Title: C16orf87 (UPF0547 protein C16orf87), Homo sapiens

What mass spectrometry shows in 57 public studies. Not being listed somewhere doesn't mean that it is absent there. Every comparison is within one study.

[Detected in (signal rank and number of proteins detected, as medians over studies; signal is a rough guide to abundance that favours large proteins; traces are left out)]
- decidua [no. 1300 of 1900 (1 study)]
- Jurkat cells [no. 2900 of 6500 (3 studies, 2300 to 4500)]
- induced pluripotent stem cells [no. 3900 of 9600 (3 studies, 3000 to 6400)]
- iPSC-derived cardiomyocytes [no. 4300 of 8600 (2 studies, 2300 to 6300)]
- K562 cells [no. 4000 of 7500 (2 studies, 3700 to 4400)]
- T-ALL cells [no. 4400 of 7500 (1 study)]
- NCI-H660 cells [no. 5000 of 9500 (1 study)]
- HEK293 Flp-In cells [no. 5000 of 8400 (1 study)]
- GP2d cells [no. 4500 of 6700 (1 study)]
- HAP1 cells [no. 4600 of 7100 (1 study)]
- HCT116 cells [no. 5100 of 8300 (1 study)]
- NALM-6 cells [no. 5100 of 8100 (1 study)]
- Merkel cell carcinoma xenograft tumor (Homo sapiens with Mus musculus) [no. 5900 of 11000 (1 study)]
- MD55A3 cells [no. 5200 of 7700 (1 study)]
- OCI-Ly1 cells [no. 5200 of 7900 (1 study)]
- PSN1 cells [no. 5600 of 8900 (1 study)]
- Huh7 cells [no. 5100 of 7400 (1 study)]
- PC-3 cells [no. 5800 of 9000 (1 study)]
- HEK293 cells [no. 6000 of 9200 (3 studies, 4500 to 7400)]
- mobilized peripheral blood CD34+ cells [no. 5700 of 8300 (1 study)]
- LNCaP cells [no. 5900 of 8800 (1 study)]
- MDA-MB-468 cells [no. 7200 of 11000 (1 study)]

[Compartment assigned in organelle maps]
- nucleus [NCI-H1568 cells, NCI-H1975 cells, NCI-H2009 cells, NCI-H727 cells, HEK293 cells]
- nucleosol [HCC827 cells, MCF7 cells, NCI-H322 cells]

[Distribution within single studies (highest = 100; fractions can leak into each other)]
- autonomic ganglia cancer cell lines 100, haematopoietic and lymphoid cancer cell lines 90, urinary tract cancer cells 57, large intestine cancer cell lines 56, down to pleura cancer cell lines 34
- HCC1187 cells 100, HCC70 cells 90, HCC1569 cells 76, SK-BR-3 cells 72, down to LCC2 cells 54
- CAL-51 cells 100, HCC38 cells 48, HCC1143 cells 46, BT-20 cells 43, down to HCC1419 cells 28
- P30-OHKUBO cells 100, LC4-1 cells 93, NALL-1 cells 89, MN-60 cells 81, down to TALL-104 cells 35

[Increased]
- human DLD-1 colorectal cancer cells | WEHI-092 (10 µM, 6 h) vs DMSO | 2.4x (n=5)
- human DLD-1 colorectal adenocarcinoma cells | WEHI-092 (6 h) vs DMSO | 2.4x (n=5)
- human HAP1 wild-type cells | IFNγ vs untreated | 3x (n=3)
- human HCT-116 colon cancer cells | CB093 (24 h) vs DMSO | 3.5x (n=4)
- human HEK293T cells | chronic heat stress 39 °C for 1 day vs 37 °C, wild type | 1.6x (n=3)
- human HEK293T cells | chronic heat stress 39 °C for 4 days vs 37 °C, wild type | 1.8x (n=3)
- H9 human embryonic stem cells differentiating into induced neurons by NGN2 induction | day 1 vs day 0 of neuronal differentiation | 1.4x (n=2)
- H9 human embryonic stem cells differentiating into induced neurons by NGN2 induction | day 2 vs day 0 of neuronal differentiation | 1.4x (n=2)
- H9 human embryonic stem cells differentiating into induced neurons by NGN2 induction | day 4 vs day 0 of neuronal differentiation | 1.3x (n=2)
- human induced pluripotent stem cells 201B7 vs human dermal fibroblasts HDF1388 in culture | iPSC 201B7 vs parental dermal fibroblasts | 5.6x (n=3)
- human induced pluripotent stem cells differentiated into keratinocytes in culture | passage 0 vs day 17 of differentiation | 2x (n=5)
- human K029A melanoma cells | chronic BRAF-inhibitor resistant vs parental, both DMSO-treated | 1.6x (n=3)
- early-stage non-small cell lung cancer tumours | large cell neuroendocrine carcinoma vs adenocarcinoma | 1.4x (n=10)
- human MEL202 uveal melanoma cells with SF3B1 R625G mutation | talazoparib (50 nM, 48 h) vs DMSO | 1.3x (n=3)
- human pancreatic ductal adenocarcinoma cells | sotorasib plus JWJ-01-306 vs sotorasib alone (3 days) | 1.6x (n=3)
- human PaTu-8902 pancreatic cancer cells | 500 nM brequinar (7 days) vs DMSO | 1.4x (n=3)
- human PaTu-8902 pancreatic cancer cells | 5 uM brequinar (7 days) vs DMSO | 1.8x (n=3)
- human SK-N-BE2 neuroblastoma cells expressing Cas9 | MPP8 knockout vs non-targeting control | quantified only in MPP8 knockout (n=3)
- human SW620 colorectal adenocarcinoma cells vs human SW480 colorectal adenocarcinoma cells | SW620 vs SW480 cells | 1.3x (n=3)

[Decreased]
- brain organoids derived from human induced pluripotent stem cells | prototypic OROV BeAn infection vs mock | 2.1x (n=3)
- human HEK293 cells | BI03058451 (1 µM, 24 h) vs DMSO | 1.5x (n=3)
- human HEK293 cells | cycloheximide (100 µg/ml, 24 h) vs DMSO | 1.3x (n=3)
- human HEK293 cells | CC-885 (1 µM, 24 h) vs DMSO | 1.5x (n=3)
- human HEK293T cells | NDUFAF1 knockout vs wild type | 1.6x (n=3)
- human HMC3 microglial cells | Torin2 (24 h) vs DMSO | 2.9x (n=3)
- H9 human embryonic stem cells differentiating into induced neurons by NGN2 induction | day 12 vs day 0 of neuronal differentiation | 1.3x (n=2)
- human iPSC-derived cardiomyocytes | day 60 vs day 5 of maturation, wild type | quantified only in WT day 5 (n=3)
- human induced pluripotent stem cells differentiated into keratinocytes in culture | day 17 of differentiation vs day 0 | 2.2x (n=5)
- human KOLF2.1J iPSCs differentiated into neurons in culture | day 7 of neuronal differentiation vs undifferentiated iPSCs | 1.8x (n=5)
- human KOLF2.1J iPSCs differentiated into neurons in culture | day 10 of neuronal differentiation vs undifferentiated iPSCs | 3.2x (n=5)
- human KOLF2.1J iPSCs differentiated into neurons in culture | day 14 of neuronal differentiation vs undifferentiated iPSCs | 3.3x (n=5)
- human KOLF2.1J iPSCs differentiated into neurons in culture | day 21 of neuronal differentiation vs undifferentiated iPSCs | 3.7x (n=5)
- human KOLF2.1J iPSCs differentiated into neurons in culture | day 28 of neuronal differentiation vs undifferentiated iPSCs | 3.9x (n=5)
- human LNCaP cells | compound T (48 h) vs DMSO | 1.8x (n=3)
- human MDA-MB-231 breast cancer cells | WEHI-092 (6 h) vs DMSO | 1.6x (n=5)
- human SW1222 colorectal cancer cells | hypoxia vs normoxia, both at pH 6.4 | 2.8x (n=3)
- human SW1222 colorectal cancer cells | acidic pH 6.4 vs pH 7.4, both in hypoxia | 2.1x (n=3)
- human U251 glioblastoma cells under continuous temozolomide treatment | temozolomide for 6 days vs untreated | 2.1x (n=5)

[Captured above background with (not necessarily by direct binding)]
- anti-FLAG pull-downs from human HAP1 cells | HDAC1-FLAG pull-down vs control pull-down | quantified only in HDAC1-FLAG (n=3)
- probe-labelling pull-downs from human HEK293 MSR cells | 1 uM Rabazi probe vs 1 uM rabeprazole without azide | 4.8x (n=3)
- probe-labelling pull-downs from human HEK293 MSR cells | 10 uM Rabazi probe vs 10 uM rabeprazole without azide | 5.5x (n=3)

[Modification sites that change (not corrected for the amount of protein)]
- S50 phosphorylation (Q6PH81): human 59M ovarian cancer cells | CT45 siRNA vs control siRNA, untreated | 1.6x lower (n=4)
- S50 phosphorylation (Q6PH81): human 59M ovarian cancer cells | CT45 siRNA vs control siRNA, carboplatin | 2.8x lower (n=4)
- S50 phosphorylation (Q6PH81): human SW-480 colorectal adenocarcinoma cells | LB-100 (4 µM, 12 h) vs untreated | 2.3x lower (n=4)
- S91 phosphorylation (Q6PH81): human NCI-H358 lung cancer cells | MRTX1257 (24 h) vs DMSO | 2.1x lower (n=4)
- S91 phosphorylation (Q6PH81): human pluripotent stem cells differentiating into cerebral organoids | 1 day vs 0 min of differentiation | 1.6x higher (n=4)
- S91 phosphorylation (Q6PH81): human pluripotent stem cells differentiating into cerebral organoids | 4 days vs 0 min of differentiation | 1.8x higher (n=4)
- S91 phosphorylation (Q6PH81): human pluripotent stem cells differentiating into cerebral organoids | 8 days vs 0 min of differentiation | 2.4x higher (n=4)
- S91 phosphorylation (Q6PH81): human SW837 colorectal cancer cells | MRTX1257 (24 h) vs DMSO | 1.7x lower (n=4)